## gphna, Gephyrin in Danio rerio

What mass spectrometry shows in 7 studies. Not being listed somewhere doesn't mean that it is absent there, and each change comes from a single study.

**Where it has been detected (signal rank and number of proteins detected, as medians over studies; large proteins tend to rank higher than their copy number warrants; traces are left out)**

  liver | #2000 of 5200 (1 study)
  embryo | #2900 of 7700 (1 study)
  eye | #1800 of 2700 (1 study)
  sperm | #2400 of 4700 (1 study)
  larval trunk | #3300 of 5700 (1 study)
  PAC2 cells | #3500 of 6400 (1 study)
  larva | #3800 of 6000 (1 study)